# At5g35170 (Adenylate kinase 5, chloroplastic), Arabidopsis thaliana

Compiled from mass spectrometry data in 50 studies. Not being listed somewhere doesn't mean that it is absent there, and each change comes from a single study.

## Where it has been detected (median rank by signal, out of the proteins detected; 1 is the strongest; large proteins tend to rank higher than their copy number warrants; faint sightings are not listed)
leaf epidermis	no. 520 of 3700 (1 study)
leaf epidermis (Arabidopsis thaliana with Fusarium graminearum)	no. 530 of 3600 (1 study)
leaf	no. 630 of 2600 (13 studies, middle half 450 to 960)
seedling	no. 1200 of 3800 (17 studies, middle half 850 to 1600)
shoot	no. 1300 of 4400 (5 studies, 720 to 1400)
rosette	no. 1200 of 3800 (3 studies, 490 to 1700)
seedling (Arabidopsis thaliana with Actinacidiphila cocklensis)	no. 1100 of 2400 (1 study)
seedling (Arabidopsis thaliana with Actinacidiphila bryophytorum)	no. 1200 of 2400 (1 study)
whole plant	no. 1900 of 4800 (4 studies, 590 to 3800)
seed	no. 3500 of 7800 (1 study)

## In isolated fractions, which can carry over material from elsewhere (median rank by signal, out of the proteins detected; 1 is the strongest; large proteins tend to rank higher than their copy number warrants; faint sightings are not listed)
leaf, chloroplasts	no. 130 of 1400 (1 study)
leaf, ammonium sulfate fraction	no. 150 of 1300 (1 study)
shoot, thylakoids	no. 380 of 2600 (1 study)
leaf, thylakoid membranes	no. 470 of 2000 (1 study)
leaf, soluble fraction	no. 500 of 2000 (2 studies, 220 to 790)
chloroplasts	no. 740 of 3700 (1 study)

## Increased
72 h white light vs 0 h (etiolated) [whole seedlings of Arabidopsis thaliana Col-0 grown 3 days in the dark]: 2.6-fold (n=3)
96 h white light vs 0 h (etiolated) [whole seedlings of Arabidopsis thaliana Col-0 grown 3 days in the dark]: 5.4-fold (n=3)

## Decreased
ciaf1-1 mutant vs wild type Col-0 [leaves of mature rosette of Arabidopsis thaliana]: 1.3-fold (n=2)
simultaneous copper and iron deficiency vs control [rosette leaves of hydroponically grown Arabidopsis thaliana Col-0 plants]: 1.7-fold (n=4)
pNHP1 line vs wild type [leaves of 28-day-old Arabidopsis thaliana plants]: 1.5-fold (n=3)
gun1-101 clpc1 double mutant (20 days) vs wild type (11 days) [seedlings of Arabidopsis thaliana Col-0]: 2-fold (n=3)
lincomycin vs untreated, in Col-0 [6-day-old Arabidopsis thaliana Col-0 seedlings]: 4.4-fold (n=3)
lincomycin vs untreated, in gun1-102 mutant [6-day-old Arabidopsis thaliana gun1-102 mutant seedlings]: 8.2-fold (n=3)
var1-1 mutant vs wild type, at 22 °C [whole Arabidopsis thaliana plants]: 2.6-fold (n=3)
var1-1 mutant vs wild type, under cold stress at 12 °C [whole Arabidopsis thaliana plants]: 3.3-fold (n=3)
proUBQ10::sfGFP-MfnG (OMY-producing) vs wild type [shoots of 14-day-old Arabidopsis thaliana seedlings grown on MS Gelzan plates]: 2.2-fold (n=3)
nitrogen starvation vs control with nitrogen [Arabidopsis thaliana Col-0 plants]: 1.9-fold (n=4)
carbon starvation vs control with carbon, in atg5 knockout [Arabidopsis thaliana plants]: 1.9-fold (n=4)
nitrogen starvation vs control with nitrogen, in atg5 knockout [Arabidopsis thaliana plants]: 1.8-fold (n=4)
nitrogen starvation vs control with nitrogen, in atg7 knockout [Arabidopsis thaliana plants]: 2.3-fold (n=4)
nitrogen starvation vs control with nitrogen, in atg8 nine-gene mutant [Arabidopsis thaliana plants]: 1.6-fold (n=4)